LOC100801250 (Glutamate dehydrogenase), Glycine max

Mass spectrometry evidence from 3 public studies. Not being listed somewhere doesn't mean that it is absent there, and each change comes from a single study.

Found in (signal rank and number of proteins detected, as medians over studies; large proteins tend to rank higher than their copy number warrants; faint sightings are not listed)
alternative protein food [rank 610 of 4300 (1 study)]
seed [rank 1300 of 3500 (1 study)]
root [rank 3000 of 5500 (1 study)]